Mus musculus N-acylethanolamine-hydrolyzing acid amidase (Naaa)

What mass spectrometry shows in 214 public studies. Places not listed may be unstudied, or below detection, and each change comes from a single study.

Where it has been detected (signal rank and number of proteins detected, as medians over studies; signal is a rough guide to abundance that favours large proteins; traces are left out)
splenic red pulp macrophages	#320 of 6400 (1 study)
bone marrow inflammatory monocytes	#400 of 6700 (1 study)
alveolar macrophages	#380 of 4000 (1 study)
MutuDC cells	#560 of 6400 (1 study)
bone marrow-derived dendritic cells (Mus musculus with Murine coronavirus)	#500 of 2600 (1 study)
astrocytes	#850 of 6800 (2 studies, 510 to 1200)
liver-recruited macrophages	#760 of 4600 (1 study)
mast cells	#1000 of 6600 (1 study)
gonadal white adipocytes	#1200 of 7600 (1 study)
spinal cord macrophages	#1300 of 8400 (1 study)
dorsal root ganglion macrophages	#630 of 1900 (1 study)
peritoneal macrophages	#1200 of 6800 (1 study)
visceral adipose tissue	#1600 of 8700 (1 study)
spleen	#1500 of 6600 (11 studies, middle half 1400 to 2000)
bone marrow-derived dendritic cells	#1000 of 2900 (2 studies, 360 to 1700)
femur	#1500 of 6200 (1 study)
subcutaneous white adipose tissue	#1500 of 6100 (3 studies, 1500 to 1800)
subcutaneous adipose tissue	#1900 of 8700 (1 study)
microglia	#1600 of 6100 (8 studies, middle half 1300 to 1800)
jejunum	#1800 of 7600 (2 studies, 840 to 2800)
RAW264.7 cells	#1500 of 5100 (4 studies, 1000 to 4000)
lung neutrophils	#1300 of 3800 (1 study)
forearm bone	#1800 of 6400 (1 study)
gonadal adipose tissue	#1800 of 6400 (1 study)
epididymal white adipose tissue	#1800 of 6200 (3 studies, 1200 to 2100)
small intestine	#1900 of 6900 (1 study)
pelvis	#1800 of 6100 (1 study)
intestine	#2100 of 7800 (2 studies, 1800 to 2400)
hepatocytes	#1700 of 5300 (2 studies, 940 to 2500)
forebrain	#2100 of 7600 (1 study)
bone marrow	#2300 of 7600 (2 studies, 1700 to 2900)
preosteoclasts	#2000 of 5600 (1 study)
thymus	#2300 of 7900 (2 studies, 1700 to 3000)
cortex	#2200 of 6700 (1 study)
hypothalamus	#2200 of 6300 (2 studies, 2000 to 2400)
cerebrospinal fluid	#1200 of 1900 (3 studies, 680 to 1300)
lung	#2200 of 6300 (15 studies, middle half 1800 to 3100)
brain endothelial cells	#2100 of 5500 (3 studies, 2000 to 2200)
cortical cultures	#1800 of 4200 (1 study)
lineage-negative bone marrow cells	#1800 of 4000 (1 study)
peritoneal exudate cells	#2000 of 4700 (1 study)
brown adipose tissue	#2300 of 6000 (5 studies, 1800 to 3000)
bone marrow monocytes	#1900 of 4100 (1 study)
calvaria	#2100 of 4600 (1 study)
peritoneal mast cells	#2200 of 4700 (1 study)
muscle	#2000 of 3500 (1 study)
calvarial osteoblasts	#2400 of 4800 (1 study)
dorsal root ganglion	#3000 of 7900 (3 studies, 2800 to 3100)
cultured microglia	#2900 of 7000 (1 study)
cortical astrocytes	#2800 of 6500 (1 study)
sciatic nerve	#2900 of 7000 (3 studies, 2000 to 3500)
dentate gyrus granule cell layer	#2100 of 3700 (1 study)
ileum	#2900 of 6100 (1 study)
pancreatic cancer cells	#3100 of 7100 (1 study)
posterior presomitic mesoderm	#3200 of 7400 (1 study)
colon	#3400 of 8200 (4 studies, 1500 to 4600)
hippocampal CA pyramidal cell layer	#2300 of 3800 (1 study)
paw skin	#3200 of 6900 (2 studies, 2300 to 4000)
cerebral cortex	#3300 of 7000 (5 studies, 2400 to 5800)
GT1-7 cells	#2600 of 4200 (1 study)
cortical cultures (Mus musculus with Human alphaherpesvirus 1)	#2500 of 4100 (1 study)
cortico-hippocampal neurons	#2500 of 3800 (1 study)
bone marrow-derived macrophages	#3200 of 6400 (4 studies, 2400 to 4600)
blood basophils	#2500 of 3700 (1 study)
anterior presomitic mesoderm	#3500 of 7500 (1 study)
hippocampus	#3100 of 5500 (13 studies, middle half 2700 to 3400)
gastric epithelial cells	#2800 of 4400 (1 study)
intestinal epithelial cells	#3600 of 7300 (1 study)
blood myeloid cells	#3300 of 6000 (1 study)
ML-1 cells	#3500 of 7000 (1 study)
lung tumor	#3200 of 5500 (1 study)
cerebellum	#3400 of 6500 (4 studies, 3200 to 4500)
liver	#3400 of 6300 (22 studies, middle half 2300 to 4300)
liver sinusoidal endothelial cells	#3500 of 6500 (1 study)
kidney	#3600 of 6700 (10 studies, middle half 2700 to 4000)
stomach	#3800 of 7700 (3 studies, 3700 to 4300)
skeletal muscle	#3000 of 4600 (3 studies, 1300 to 5300)
brain	#3400 of 6000 (18 studies, middle half 2200 to 4200)
ovary	#3700 of 6900 (2 studies, 2200 to 5100)
kidney tubules	#3600 of 6600 (1 study)
large intestine	#3900 of 7300 (1 study)
NSC-34 cells	#3600 of 6300 (1 study)
CD4+ T cells	#3900 of 7200 (2 studies, 3500 to 4300)
aorta	#3200 of 4800 (1 study)
heart	#3500 of 5500 (5 studies, 2000 to 3700)
somites	#4100 of 7500 (1 study)
embryonic fibroblasts	#4300 of 8200 (5 studies, 3600 to 5700)
distal colon	#3700 of 6000 (1 study)
nucleus accumbens	#3500 of 5400 (1 study)
lung fibroblasts	#4100 of 7100 (1 study)
mIMCD3 cells	#3600 of 5400 (1 study)
striatum	#4700 of 8800 (1 study)
mini-oocytes	#3900 of 6000 (1 study)
adipose tissue	#4100 of 6500 (1 study)
diaphragm	#4000 of 6100 (1 study)
colon epithelial cells	#4400 of 7300 (2 studies, 4300 to 4500)
prefrontal cortex	#4200 of 6400 (1 study)
proximal colon	#4000 of 5900 (1 study)
CD8+ T cells	#4600 of 7700 (1 study)
cortical neurons	#4500 of 6900 (1 study)
mammary xenograft tumor (Homo sapiens with Mus musculus)	#4800 of 8100 (1 study)
colon epithelium (Mus musculus with Citrobacter rodentium)	#4400 of 6300 (1 study)
podocytes	#4900 of 7400 (1 study)
retina	#5000 of 7700 (1 study)
pancreas	#5100 of 7400 (2 studies, 4600 to 5500)
pancreatic islets	#5500 of 8500 (2 studies, 5000 to 5900)
thalamus	#5700 of 8800 (1 study)
glomeruli	#6700 of 9700 (1 study)

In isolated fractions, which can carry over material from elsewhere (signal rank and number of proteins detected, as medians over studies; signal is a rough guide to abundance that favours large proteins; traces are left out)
splenic dendritic cells, intracellular compartment	#66 of 1500 (1 study)
9091 pancreatic cancer cells, culture medium	#400 of 2700 (1 study)
8661 pancreatic cancer cells, culture medium	#630 of 2600 (1 study)
brown adipose tissue, mitochondria	#1200 of 4300 (1 study)
hippocampus, synaptosomes	#1400 of 5000 (1 study)
gonadal white adipocytes, culture medium	#1700 of 6900 (1 study)
bone marrow, membranes	#2300 of 8500 (1 study)
bone marrow, cytoplasm	#2200 of 7300 (1 study)

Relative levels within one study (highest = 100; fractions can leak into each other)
lung 100, spleen 2, thymus 1
microglia 100, cultured microglia 30, BV-2 cells 3
kidney 100, brain 46, liver 38
spleen 100, subcutaneous white adipose tissue 92, gonadal adipose tissue 92, lung 49, down to heart 18
dorsal root ganglion 100, paw skin 52, sciatic nerve 45, dorsal spinal cord 29

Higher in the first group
TLR9 ligand added vs none, in wild-type B cells stimulated with anti-IgM and anti-CD40 — splenic CD23+ B cells from mice, purified and stimulated in vitro — 1.6x (n=4)
TLR9 ligand added vs none, in Rock1 knockout B cells stimulated with anti-IgM and anti-CD40 — splenic CD23+ B cells from mice, purified and stimulated in vitro — 1.4x (n=4)
4 weeks vs 1 week of age — brain of C57BL/6J mice — 2x (n=9)
SGC-0946 vs DMSO — mouse CD8 T cells activated and expanded in culture for 8 days — 1.8x (n=4)
pexidartinib (PLX3397) microglia depletion vs untreated control — cerebrospinal fluid of 3-month-old C57BL/6J mice — 1.9x (n=9)
Dmxl1 and Dmxl2 double knockout vs control sgRNA — conditioned Opti-MEM medium (secretome) of doxycycline-induced Cas9 mouse embryonic fibroblasts — 7.8x (n=5)
8 weeks high-fat diet vs 8 weeks regular chow — epididymal visceral white adipose tissue of mice — 2.7x (n=5)
4 weeks high-fat diet then 4 weeks chow vs 8 weeks regular chow — epididymal visceral white adipose tissue of mice — 3x (n=5)
Elp3 knockout vs control, both DMSO — mouse EPP2 pancreatic cancer cells with doxycycline-induced Cas9 — 1.9x (n=5)
Elp3 knockout vs control, both with 50 nM rapamycin — mouse EPP2 pancreatic cancer cells with doxycycline-induced Cas9 — 1.7x (n=5)
RDEB vs wild type, 10 weeks old — forepaws of mice — 3.9x (n=3)
120 h vs 0 h — mouse embryonic stem cell-derived gastruloids — 1.8x (n=3)
medium from Atg7 knockout adipocytes vs medium from wild type adipocytes, both on high-fat diet — medium conditioned for 24 h by gonadal white adipose tissue adipocytes from high-fat-diet-fed mice — 2x (n=4)
heterozygous Chchd10 mutant knock-in vs wild type — heart tissue of mice — 1.6x (n=4)
differentiated enterocyte-like state (Wnt inhibition with IWP-2) vs crypt-like state (Wnt stimulation with CHIR99021) — mini-gut organoids grown from mouse Lgr5+ intestinal stem cells in Matrigel — 2.7x (n=3)
differentiated (Wnt inhibition, IWP-2) vs crypt-like (Wnt stimulation, CHIR99021) — mini-gut organoids grown in Matrigel from mouse Lgr5+ intestinal stem cells — 2.7x (n=3)
liver-specific Uox knockout vs control — kidney of mice with hepatocyte-specific Uox deletion and control mice — 1.8x (n=6)
Slc6a6 (TauT) knockout vs wild type — Lin-negative leukemia stem cells sorted from spleens of leukemic mice — 1.9x (n=5)
hepatocyte Tsc1 knockout with RagA GTP vs wild type — livers of adult female mice after 24 h fasting — 1.4x (n=4)
C26 tumour-bearing cachexia vs PBS control, both vehicle-treated — liver of adult male CD2F1 mice — 1.5x (n=4)
bleomycin-induced fibrosis at day 28 vs healthy day 0 — lung tissue of mice — 2.1x (n=4)
bleomycin vs saline, in Vcan heterozygous mice — lung tissue of mice — 3.1x (n=3)
IL-4 vs untreated — cultured primary mouse mast cells — 1.8x (n=4)
IgE and IL-4 vs untreated — cultured primary mouse mast cells — 1.9x (n=4)
tirapazamine-resistant subline (kept in 5 µM tirapazamine) vs parental line — mouse MH22a hepatoma cells — 1.9x (n=3)
cerulein-induced acute pancreatitis vs sham — pancreas of mice — 2x (n=6)
IFN-γ activation vs resting — phagosomes isolated from RAW264.7 mouse macrophages — 7.2x (n=3)
Pkp2 conditional knockout vs control — right ventricle of mice — 1.4x (n=5)
4 weeks vs 1 week of age — spleen of C57BL/6J mice — 3.8x (n=10)
NHWD870 (4 mg/kg, 3 weeks) vs untreated — testis of six-week-old male C57 mice — 1.5x (n=3)

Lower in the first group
50 uM H2O2 for 12 h vs untreated — mouse 661W photoreceptor-derived cells — 1.3x (n=3)
trametinib plus nintedanib (3 days) vs untreated — secreted proteins in concentrated culture supernatant of mouse 9091 pancreatic cancer cells — 5.8x (n=3)
trametinib plus nintedanib (7 days) vs untreated — secreted proteins in concentrated culture supernatant of mouse 9091 pancreatic cancer cells — 5.4x (n=3)
Myc knockout vs control — splenic follicular B cells from mice, sorted and activated in culture with anti-IgM and IL-4 for 24 h — 1.5x (n=3)
rapamycin vs no rapamycin, both with anti-IgM + anti-CD40 + IL-4 — primary B cells from mouse lymph nodes, activated in culture — quantified only in IgM+CD40+IL-4 (n=3)
anti-CD40 + IL-4 (40 h) vs naive — B cells purified from lymph nodes of adult C57BL/6 mice — 2.8x (n=3)
anti-IgM + anti-CD40 + IL-4 (40 h) vs naive — B cells purified from lymph nodes of adult C57BL/6 mice — 2.9x (n=3)
mTOR inhibitor (5 days) vs normal E4.5 — single pre-implantation mouse embryos — quantified only in E4.5 normal (n=4)
CD3/CD28 activation for 24 h vs non-stimulated, empty vector — primary CD4+ T cells from mice transduced with an empty vector — 1.6x (n=4)
CD3/CD28 activation for 48 h vs non-stimulated, empty vector — primary CD4+ T cells from mice transduced with an empty vector — 2.4x (n=4)
CD3/CD28 stimulation for 48 h vs not stimulated, Foxk1 knockout — CD8+ T cells from wild-type mice — quantified only in KO unstimulated (n=4)
wild-type C. rodentium-attached cells (6 dpi) vs uninfected — EpCAM+ colonic epithelial cells sorted from distal colon of C57BL/6 mice — 2.2x (n=3)
CRM12 C. rodentium-attached cells (6 dpi) vs uninfected — EpCAM+ colonic epithelial cells sorted from distal colon of C57BL/6 mice — 1.9x (n=3)
LPS (24 h) vs untreated, in wild type cells — immortalized adult-derived mouse microglial (IMG) cells — 1.8x (n=3)
wild-type Citrobacter rodentium infection vs uninfected — intestinal epithelial cells isolated from the colon of mice — 1.4x (n=2)
with gut microbiota vs germ-free, both fed echium oil diet — liver of mice — 2x (n=5)
with gut microbiota vs germ-free, both fed high linoleic safflower oil diet — liver of mice — 2.1x (n=5)
with gut microbiota vs germ-free, both fed high oleic safflower oil diet — liver of mice — 1.5x (n=5)
450 mOsm/l medium vs 350 mOsm/l control, both at 37 °C — quiescent primary lung fibroblasts from mice, grown to confluence in culture — 1.3x (n=2)
IgE and IL-33 vs untreated — cultured primary mouse mast cells — 1.6x (n=4)
low arginine vs normal arginine medium, both with DMSO — mouse MBEC4 brain microvascular endothelial cells — quantified only in DMSO control (n=3)
APP NL-G-F knock-in vs wild type, 6 months old — CD11b-positive microglia isolated from cerebrum of mice — 1.6x (n=3)
APP NL-G-F knock-in vs wild type, 12 months old — CD11b-positive microglia isolated from cerebrum of mice — 1.7x (n=3)
Cln3Δex7/8 homozygous vs control, at 3 months of age — acutely isolated (CD11b MACS) microglia from mice — 2.4x (n=5)
Cln3Δex7/8 homozygous vs control, at 12 months of age — acutely isolated (CD11b MACS) microglia from mice — 2.6x (n=4)
CpG vs mock — MutuDC dendritic cell line from mouse — 2.7x (n=3)
bafilomycin A1 vs mock — MutuDC dendritic cell line from mouse — 1.7x (n=3)
BB94 vs DMSO — conditioned medium of cultured pancreatic cancer cells derived from KPCP mouse tumors — 1.8x (n=3)
24 h 2D culture of primary hepatocytes vs whole liver — primary hepatocytes isolated from liver of adult male C57BL/6NTac mice and 2D-cultured vs liver of adult male C57BL/6NTac mice — 4.6x (n=8)
spared nerve injury vs sham surgery, 7 days after — sciatic nerve of 4-week-old male mice — 1.7x (n=6)
IL-1β and IL-23 (psoriatic) vs IL-7 alone (homeostatic) — in vitro-expanded IL-17-producing γδ T cells from mouse lymph nodes — 1.6x (n=12)

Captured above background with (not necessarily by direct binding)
LysoTag lysosome IP vs mock IP, wild-type VPS35 — anti-HA pull-downs from immortalized mouse embryonic fibroblasts — 48x (n=6)
LysoTag lysosome IP vs mock IP, VPS35 D620N — anti-HA pull-downs from immortalized mouse embryonic fibroblasts — 32x (n=6)
LysoTag lysosome IP vs mock IP — anti-HA pull-downs from homozygous VPS35 D620N knock-in mouse embryonic fibroblasts — 23x (n=6)
TMEM192-3xHA Lyso-IP vs TMEM192-2xFlag control IP — lysosomal immunoprecipitates from doxycycline-inducible Cas9 mouse embryonic fibroblasts expressing TMEM192 tags — 2.3x (n=4)
LysoTag (L+) lysosome IP vs control (L-) IP — lysosome immunoprecipitates from liver of adult mice — 46x (n=3)
TMEM192-3xHA anti-HA LysoIP vs untagged background, cells without human APOE — anti-HA lysosome immunoprecipitates from mouse Neuro-2a neuroblastoma cells — 10x (n=3)
TMEM192-3xHA anti-HA LysoIP vs untagged background, cells expressing human APOE3 — anti-HA lysosome immunoprecipitates from mouse Neuro-2a neuroblastoma cells — 14x (n=3)
TMEM192-3xHA anti-HA LysoIP vs untagged background, cells expressing human APOE4 — anti-HA lysosome immunoprecipitates from mouse Neuro-2a neuroblastoma cells — 16x (n=3)

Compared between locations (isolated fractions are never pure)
isolated brain endothelial cells vs full brain tissue — Mus musculus — 3.2x higher (n=4)
dorsal spinal cord vs dorsal root ganglia — Mus musculus — 3.4x lower (n=6)
kidney vs brain — Mus musculus — 2.1x higher (n=2)
kidney vs liver, ZT4 — Mus musculus nuclear extract — 4.2x higher (n=3)
lung vs liver, ZT7 — Mus musculus nuclear extract — quantified only in Lung ZT7 (n=3)
pDC vs cDC1 — Mus musculus — 28x lower (n=4)